== Protein abundance in Arabidopsis thaliana Col-0 rosettes under normal growth light (1 to 262 of 1577) ==

Whole rosettes of 23-day-old Arabidopsis thaliana Col-0 plants grown on soil under normal growth light (50 µmol m-2 s-1) were frozen, ground and precipitated in trichloroacetic acid to lock in the cysteine redox state. Reduced cysteines were then tagged with light iodoacetamide, and reversibly oxidized cysteines were tagged with heavy iodoacetamide after TCEP reduction. Protein values here are percentage shares of the total intensity measured by data-dependent acquisition, combining both label channels.

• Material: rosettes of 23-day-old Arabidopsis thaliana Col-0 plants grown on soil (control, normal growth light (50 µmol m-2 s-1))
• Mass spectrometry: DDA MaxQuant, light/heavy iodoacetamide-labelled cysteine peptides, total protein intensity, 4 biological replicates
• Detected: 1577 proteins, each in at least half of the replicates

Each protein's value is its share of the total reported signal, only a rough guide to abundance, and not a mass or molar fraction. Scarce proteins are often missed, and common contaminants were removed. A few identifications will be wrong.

• rbcL – Ribulose bisphosphate carboxylase large chain	34%
• RBCS-3B/RBCS-2B – Ribulose bisphosphate carboxylase small subunit 3B, chloroplastic	14%
• BCA1 – Beta carbonic anhydrase 1, chloroplastic	2.2%
• psaC – Photosystem I iron-sulfur center	1.4%
• RCA – Ribulose bisphosphate carboxylase/oxygenase activase, chloroplastic	1.2%
• FBA2 – Fructose-bisphosphate aldolase 2, chloroplastic	1%
• BCA2 – Beta carbonic anhydrase 2, chloroplastic	0.96%
• RBCS-1A – Ribulose bisphosphate carboxylase small subunit 1A, chloroplastic	0.92%
• LHB1B1 – Chlorophyll a-b binding protein, chloroplastic	0.77%
• atpB – ATP synthase subunit beta, chloroplastic	0.74%
• A2/A4/A3/… – Elongation factor 1-alpha 2	0.66%
• TUFA – Elongation factor Tu, chloroplastic	0.64%
• GAPB – Glyceraldehyde-3-phosphate dehydrogenase GAPB, chloroplastic	0.6%
• MS1 – 5-methyltetrahydropteroyltriglutamate--homocysteine methyltransferase 1	0.59%
• TKL-1 – Transketolase-1, chloroplastic	0.55%
• SAHH1 – Adenosylhomocysteinase 1	0.51%
• GAPA1 – Glyceraldehyde-3-phosphate dehydrogenase GAPA1, chloroplastic	0.47%
• GLDP1 – Glycine dehydrogenase (decarboxylating) 1, mitochondrial	0.45%
• GLN2 – Glutamine synthetase, chloroplastic/mitochondrial	0.41%
• LHCA1 – Chlorophyll a-b binding protein 6, chloroplastic	0.39%
• ELF5A-2 – Eukaryotic translation initiation factor 5A-2	0.37%
• TUBB3/TUBB2 – Tubulin beta-3 chain	0.37%
• psaB – Photosystem I P700 chlorophyll a apoprotein A2	0.36%
• LHCB5 – Chlorophyll a-b binding protein CP26, chloroplastic	0.35%
• RPS11A – Small ribosomal subunit protein uS17z	0.35%
• LFNR1 – Ferredoxin--NADP reductase, leaf isozyme 1, chloroplastic	0.35%
• FBA1 – Fructose-bisphosphate aldolase 1, chloroplastic	0.34%
• At1g32060 – Phosphoribulokinase, chloroplastic	0.32%
• LHCA4 – Chlorophyll a-b binding protein 4, chloroplastic	0.32%
• HSP70-3 – Heat shock 70 kDa protein 3	0.31%
• AGT1 – Serine--glyoxylate aminotransferase	0.31%
• psaA – Photosystem I P700 chlorophyll a apoprotein A1	0.31%
• LOS1 – Elongation factor 2	0.31%
• TUBA4/TUBA2 – Tubulin alpha-4 chain	0.29%
• GLO1 – Glycolate oxidase 1	0.29%
• RPS5A – Small ribosomal subunit protein uS7z	0.29%
• LOX2 – Lipoxygenase 2, chloroplastic	0.28%
• psaD1 – Photosystem I reaction center subunit II-1, chloroplastic	0.28%
• RPS20A – Small ribosomal subunit protein uS10z/uS10x	0.28%
• GGAT1 – Glutamate--glyoxylate aminotransferase 1	0.27%
• CAT2 – Catalase-2	0.27%
• RACK1A – Small ribosomal subunit protein RACK1z	0.26%
• VHA-A – V-type proton ATPase catalytic subunit A	0.26%
• PGK1 – Phosphoglycerate kinase 1, chloroplastic	0.26%
• LHCA2 – Photosystem I chlorophyll a/b-binding protein 2, chloroplastic	0.26%
• GAPC2 – Glyceraldehyde-3-phosphate dehydrogenase GAPC2, cytosolic	0.25%
• THI1 – Thiamine thiazole synthase, chloroplastic	0.25%
• At4g23670 – AT4G23670 protein	0.24%
• CAT3 – Catalase-3	0.24%
• RPL10A – Large ribosomal subunit protein uL16z	0.23%
• At3g55800 – Sedoheptulose-1,7-bisphosphatase, chloroplastic	0.23%
• CHLI1 – Magnesium-chelatase subunit ChlI-1, chloroplastic	0.22%
• CPN60B2 – Chaperonin 60 subunit beta 2, chloroplastic	0.22%
• RPS3B – Small ribosomal subunit protein uS3y	0.22%, found in 3 of 4
• At2g45180 – At2g45180	0.21%
• CICDH – Cytosolic isocitrate dehydrogenase [NADP]	0.21%
• RPL8A – Large ribosomal subunit protein uL2z	0.21%
• RPS2C/RPS2D – Small ribosomal subunit protein uS5x	0.2%
• HCF244 – Protein HIGH CHLOROPHYLL FLUORESCENCE PHENOTYPE 244, chloroplastic	0.2%
• ADK1 – Adenosine kinase 1	0.2%
• GLU1 – Ferredoxin-dependent glutamate synthase 1, chloroplastic/mitochondrial	0.2%
• PSBO1 – Oxygen-evolving enhancer protein 1-1, chloroplastic	0.2%, found in 3 of 4
• CSP41B – Chloroplast stem-loop binding protein of 41 kDa b, chloroplastic	0.2%
• FTSH2 – ATP-dependent zinc metalloprotease FTSH 2, chloroplastic	0.2%
• HEMC – Porphobilinogen deaminase, chloroplastic	0.19%
• ATPC1 – ATP synthase gamma chain 1, chloroplastic	0.18%
• PSAK – Photosystem I reaction center subunit psaK, chloroplastic	0.18%
• HSP70-6 – Heat shock 70 kDa protein 6, chloroplastic	0.17%
• RBCS-1B – Ribulose bisphosphate carboxylase small subunit 1B, chloroplastic	0.17%
• TGG1 – Myrosinase 1	0.17%
• ADH2 – Alcohol dehydrogenase class-3	0.17%
• RPL4A – Large ribosomal subunit protein uL4z	0.17%
• GDCST – Aminomethyltransferase, mitochondrial	0.17%
• rpl2-A – Large ribosomal subunit protein uL2cz/uL2cy	0.17%
• RPS6B – Small ribosomal subunit protein eS6y	0.16%
• RPS12A – Small ribosomal subunit protein eS12z	0.15%
• PORB – Protochlorophyllide reductase B, chloroplastic	0.15%
• CLPC1 – Chaperone protein ClpC1, chloroplastic	0.15%
• CFBP1 – Fructose-1,6-bisphosphatase 1, chloroplastic	0.15%
• RAN1/RAN3/RAN2 – GTP-binding nuclear protein Ran-1	0.15%
• petC – Cytochrome b6-f complex iron-sulfur subunit, chloroplastic	0.15%
• RPL7B – Large ribosomal subunit protein uL30y	0.15%
• CHC1 – Clathrin heavy chain 1	0.15%
• LHCB4.2 – Chlorophyll a-b binding protein CP29.2, chloroplastic	0.14%
• RPL10AA – Large ribosomal subunit protein uL1z	0.14%
• APX1 – L-ascorbate peroxidase 1, cytosolic	0.14%
• RPL15A/RPL15B – Large ribosomal subunit protein eL15z	0.14%
• At3g58610 – Ketol-acid reductoisomerase, chloroplastic	0.13%
• PMDH2 – Malate dehydrogenase 2, peroxisomal	0.13%
• At2g10940 – At2g10940/F15K19.1	0.13%
• HPR – Glycerate dehydrogenase HPR, peroxisomal	0.13%
• NDK1 – Nucleoside diphosphate kinase 1	0.13%, found in 3 of 4
• PPC2 – Phosphoenolpyruvate carboxylase 2	0.13%
• FBA8 – Fructose-bisphosphate aldolase 8, cytosolic	0.12%
• atpF – ATP synthase subunit b, chloroplastic	0.12%
• LFNR2 – Ferredoxin--NADP reductase, leaf isozyme 2, chloroplastic	0.12%
• RPSaA – Small ribosomal subunit protein uS2z	0.12%
• MDH1 – Malate dehydrogenase 1, cytoplasmic	0.12%
• CTIMC – Triosephosphate isomerase, cytosolic	0.12%
• RPL18C – Large ribosomal subunit protein eL18x	0.11%, found in 3 of 4
• IIL1 – 3-isopropylmalate dehydratase large subunit, chloroplastic	0.11%
• LHCB2.2 – Chlorophyll a-b binding protein 2.2, chloroplastic	0.11%
• HSP90-5 – Heat shock protein 90-5, chloroplastic	0.11%
• METK3 – S-adenosylmethionine synthase 3	0.11%
• RPL22C – Large ribosomal subunit protein eL22y	0.11%
• RPL30C/RPL30A – Large ribosomal subunit protein eL30x	0.11%
• RPE – Ribulose-5-phosphate-3-epimerase, chloroplastic	0.11%
• PGLP1B/PGLP1A – Phosphoglycolate phosphatase 1B, chloroplastic	0.11%
• RPL17A – Large ribosomal subunit protein uL22z	0.11%
• At1g09310 – T31J12.3 protein	0.11%
• RPS8A – Small ribosomal subunit protein eS8z	0.11%
• PSAN – Photosystem I reaction center subunit N, chloroplastic	0.1%, found in 3 of 4
• AAC1 – ADP,ATP carrier protein 1, mitochondrial	0.1%, found in 3 of 4
• RPL23A – Large ribosomal subunit protein uL14x/uL14z/uL14y	0.1%
• MLP43 – MLP-like protein 43	0.1%
• SHM4 – Serine hydroxymethyltransferase 4	0.1%
• KAS1 – 3-oxoacyl-[acyl-carrier-protein] synthase I, chloroplastic	0.098%
• RPL9B – Large ribosomal subunit protein uL6z/uL6y	0.098%
• RPL7AA – Large ribosomal subunit protein eL8z	0.097%
• FBA4 – Fructose-bisphosphate aldolase 4, cytosolic	0.097%, found in 3 of 4
• RPS4A/RPS4B/RPS4D – Small ribosomal subunit protein eS4z	0.096%
• TGG2 – Myrosinase 2	0.095%
• MRH10.13 – HAD superfamily, subfamily IIIB acid phosphatase	0.093%
• EBP1 – ERBB-3 BINDING PROTEIN 1	0.092%
• CDC48A – Cell division control protein 48 homolog A	0.092%
• HSP90-7 – Endoplasmin homolog	0.092%
• TUBB5 – Tubulin beta-5 chain	0.091%
• ENO2 – Bifunctional enolase 2/transcriptional activator	0.09%
• CPX1 – Coproporphyrinogen-III oxidase 1, chloroplastic	0.09%
• STR9 – Rhodanese-like domain-containing protein 9, chloroplastic	0.089%
• FTSH1 – ATP-dependent zinc metalloprotease FTSH 1, chloroplastic	0.089%
• At3g02730 – Thioredoxin F1, chloroplastic	0.087%
• TUBB4 – Tubulin beta-4 chain	0.086%
• ALDH11A3 – NADP-dependent glyceraldehyde-3-phosphate dehydrogenase	0.085%
• GSA2 – Glutamate-1-semialdehyde 2,1-aminomutase 2, chloroplastic	0.085%
• rps2 – Small ribosomal subunit protein uS2c	0.085%
• ACO1 – Aconitate hydratase 1	0.083%
• CPEFG – Elongation factor G, chloroplastic	0.083%
• CYP18-3 – Peptidyl-prolyl cis-trans isomerase CYP18-3	0.083%
• RPL37AC – Large ribosomal subunit protein eL43y	0.082%
• CYP18-4 – Peptidyl-prolyl cis-trans isomerase CYP18-4	0.081%
• AXS2 – UDP-D-apiose/UDP-D-xylose synthase 2	0.081%
• FD2 – Ferredoxin-2, chloroplastic	0.08%
• PME3 – Pectinesterase/pectinesterase inhibitor 3	0.08%
• SIR – Assimilatory sulfite reductase (ferredoxin), chloroplastic	0.08%
• HSP90-2 – Heat shock protein 90-2	0.08%
• CSP41A – Chloroplast stem-loop binding protein of 41 kDa a, chloroplastic	0.079%
• VHA-B3/VHA-B1 – V-type proton ATPase subunit B3	0.079%
• At1g57720 – Probable elongation factor 1-gamma 2	0.075%
• ESM1 – GDSL esterase/lipase ESM1	0.075%
• TIM – Triosephosphate isomerase, chloroplastic	0.074%
• AVP1 – Pyrophosphate-energized vacuolar membrane proton pump 1	0.073%
• VHA-E1 – V-type proton ATPase subunit E1	0.073%
• HTR4/At1g75600 – Histone H3.3	0.073%
• RH56/RH15 – DEAD-box ATP-dependent RNA helicase 56	0.072%
• CBBY – CBBY-like protein	0.072%
• RPL27AB/RPL27AC – Large ribosomal subunit protein uL15y	0.071%
• RPS16C – Small ribosomal subunit protein uS9x	0.07%
• RPL32A – Large ribosomal subunit protein eL32z	0.07%
• MTHFR2 – Methylenetetrahydrofolate reductase (NADH) 2	0.069%
• TIG – Trigger factor-like protein TIG, Chloroplastic	0.069%
• BAS1 – 2-Cys peroxiredoxin BAS1, chloroplastic	0.068%, found in 3 of 4
• TRX3 – Thioredoxin H3	0.068%
• CHLP – Geranylgeranyl diphosphate reductase, chloroplastic	0.068%
• RPL11A/RPL11B – Large ribosomal subunit protein uL5z	0.068%
• RPS1 – Small ribosomal subunit protein bS1c	0.067%
• CYP20-3 – Peptidyl-prolyl cis-trans isomerase CYP20-3, chloroplastic	0.066%
• At5g28840 – GDP-mannose 3,5-epimerase	0.065%
• RPS29A – Small ribosomal subunit protein uS14z/uS14y/uS14x	0.065%
• FIP – AT5g02160	0.064%
• MDAR5 – Monodehydroascorbate reductase, chloroplastic/mitochondrial	0.064%
• ADF3 – Actin-depolymerizing factor 3	0.064%
• RH3 – DEAD-box ATP-dependent RNA helicase 3, chloroplastic	0.063%
• NSP1 – Thiohydroximate-O-sulfate sulfur/sulfate-lyase (nitrile-forming) NSP1	0.063%
• LPD1 – Dihydrolipoyl dehydrogenase 1, mitochondrial	0.062%
• At3g62120 – Proline--tRNA ligase, cytoplasmic	0.062%
• RPS27B/RPS27A – Small ribosomal subunit protein eS27y	0.062%
• GRF9 – 14-3-3-like protein GF14 mu	0.062%
• DTC – Mitochondrial dicarboxylate/tricarboxylate transporter DTC	0.061%
• LYSA2 – Diaminopimelate decarboxylase 2, chloroplastic	0.061%
• RPP3B – Large ribosomal subunit protein P3y	0.061%, found in 3 of 4
• CYP19-1 – Peptidyl-prolyl cis-trans isomerase CYP19-1	0.06%
• At5g08670/At5g08690/At5g08680 – ATP synthase subunit beta-1, mitochondrial	0.06%
• At3g47520 – Malate dehydrogenase, chloroplastic	0.06%
• SHM1 – Serine hydroxymethyltransferase 1, mitochondrial	0.06%
• At2g37660 – Uncharacterized protein At2g37660, chloroplastic	0.06%
• SSU1 – 3-isopropylmalate dehydratase small subunit 1	0.059%
• rps4 – Small ribosomal subunit protein uS4c	0.059%, found in 2 of 4
• RPS26B – Small ribosomal subunit protein eS26z	0.059%
• RPL12B – Large ribosomal subunit protein uL11y	0.058%
• RPS12C – Small ribosomal subunit protein eS12y	0.058%
• OMT1 – Flavone 3'-O-methyltransferase 1	0.057%
• CCT3 – T-complex protein 1 subunit gamma	0.055%
• At1g16080 – Nuclear protein	0.055%
• ndhH – NAD(P)H-quinone oxidoreductase subunit H, chloroplastic	0.055%, found in 3 of 4
• ALAAT1 – Alanine aminotransferase 1, mitochondrial	0.055%
• RPS13B – Small ribosomal subunit protein uS15y	0.055%, found in 3 of 4
• TUBA3/TUBA5 – Tubulin alpha-3 chain	0.055%
• REC2 – Protein REDUCED CHLOROPLAST COVERAGE 2	0.054%
• APXT – L-ascorbate peroxidase T, chloroplastic	0.054%
• GRF1 – 14-3-3-like protein GF14 chi	0.054%
• PETs – Polyprotein of EF-Ts, chloroplastic	0.053%
• MSR4 – Peptide methionine sulfoxide reductase A4, chloroplastic	0.053%
• HSP70-15 – Heat shock 70 kDa protein 15	0.053%
• RGP2 – UDP-arabinopyranose mutase 2	0.053%
• ADG2 – Glucose-1-phosphate adenylyltransferase large subunit 1, chloroplastic	0.052%
• BIP2 – Heat shock 70 kDa protein BIP2	0.052%
• CPN60A1 – Chaperonin 60 subunit alpha 1, chloroplastic	0.051%
• CYP38 – Peptidyl-prolyl cis-trans isomerase CYP38, chloroplastic	0.05%
• RANBP1A – Ran-binding protein 1 homolog a	0.05%
• FNRL – F9L1.8 protein	0.05%
• TUBB9 – Tubulin beta-9 chain	0.05%
• NMT2 – Phosphoethanolamine N-methyltransferase 2	0.05%
• RPP0B – Large ribosomal subunit protein uL10y	0.049%
• RPL5 – Large ribosomal subunit protein uL5c	0.049%
• CWLP – Cell wall-plasma membrane linker protein	0.049%
• CAD9 – Probable cinnamyl alcohol dehydrogenase 9	0.048%
• DHAR3 – Glutathione S-transferase DHAR3, chloroplastic	0.048%
• RPS27D – Small ribosomal subunit protein eS27w	0.048%, found in 2 of 4
• PREP1 – Presequence protease 1, chloroplastic/mitochondrial	0.047%
• GRF6 – 14-3-3-like protein G-BOX factor 14 lambda	0.046%
• ASP5 – Aspartate aminotransferase, chloroplastic	0.046%
• AHA1 – ATPase 1, plasma membrane-type	0.045%
• atpE – ATP synthase epsilon chain, chloroplastic	0.045%, found in 3 of 4
• HTR2/At5g65350 – Histone H3.1	0.044%
• ASN2 – Asparagine synthetase [glutamine-hydrolyzing] 2	0.043%
• TIF4A-2 – Eukaryotic initiation factor 4A-2	0.043%
• TUBB6 – Tubulin beta-6 chain	0.043%
• GLT1 – Glutamate synthase 1 [NADH], chloroplastic	0.043%
• HSP70-7 – Heat shock 70 kDa protein 7, chloroplastic	0.043%, found in 3 of 4
• ACLB-1 – ATP-citrate synthase beta chain protein 1	0.043%
• OASB – Cysteine synthase, chloroplastic/chromoplastic	0.042%
• RPL38A – Large ribosomal subunit protein eL38z/eL38y	0.042%
• RPS10 – Small ribosomal subunit protein uS10c	0.042%
• LHCB3 – Chlorophyll a-b binding protein 3, chloroplastic	0.042%, found in 3 of 4
• SDH – Sorbitol dehydrogenase	0.041%
• PTAC16 – Protein PLASTID TRANSCRIPTIONALLY ACTIVE 16, chloroplastic	0.041%, found in 3 of 4
• BCA4 – Beta carbonic anhydrase 4	0.041%
• RPL15 – Large ribosomal subunit protein uL15c	0.04%
• RPL37A/RPL37C/RPL37B – Large ribosomal subunit protein eL37z	0.04%, found in 3 of 4
• GDI2 – Guanosine nucleotide diphosphate dissociation inhibitor 2	0.04%
• PHOS32 – Universal stress protein PHOS32	0.04%
• At5g19510 – Elongation factor 1-beta 2	0.04%, found in 2 of 4
• RPL28 – Large ribosomal subunit protein bL28c	0.039%, found in 3 of 4
• NIT1 – Nitrilase 1	0.039%
• NAP1;2 – Nucleosome assembly protein 1;2	0.039%
• RPL7C – Large ribosomal subunit protein uL30x	0.039%
• GRF3 – 14-3-3-like protein GF14 psi	0.039%
• CPN60B1 – Chaperonin 60 subunit beta 1, chloroplastic	0.038%, found in 3 of 4
• GAD2 – Glutamate decarboxylase 2	0.038%
• RPL10 – Large ribosomal subunit protein uL10c	0.038%
• CYP74A – Allene oxide synthase, chloroplastic	0.038%
• RPL11 – Large ribosomal subunit protein uL11c	0.038%
• At4g02530 – Thylakoid lumenal 16.5 kDa protein, chloroplastic	0.038%, found in 3 of 4
• RPL30B – Large ribosomal subunit protein eL30y	0.038%
• TIC62 – Protein TIC 62, chloroplastic	0.038%
• GLDP2 – Glycine dehydrogenase (decarboxylating) 2, mitochondrial	0.037%
• PSAF – Photosystem I reaction center subunit III, chloroplastic	0.037%
• PGM1 – 2,3-bisphosphoglycerate-independent phosphoglycerate mutase 1	0.037%, found in 3 of 4
• PYRE-F – Uridine 5'-monophosphate synthase	0.037%
• At3g52990 – Pyruvate kinase	0.037%
• DXR – 1-deoxy-D-xylulose 5-phosphate reductoisomerase, chloroplastic	0.037%

Rubisco large and small subunits lead the list, followed by Calvin–Benson cycle enzymes such as Rubisco activase, aldolase, GAPDH, transketolase, phosphoribulokinase and sedoheptulose-1,7-bisphosphatase, along with chloroplast carbonic anhydrases and light-harvesting and photosystem I proteins. Photorespiratory enzymes are also prominent, including glycolate oxidase, glycine dehydrogenase, serine- and glutamate-glyoxylate aminotransferases and catalase-2, as expected for a photosynthesizing leaf.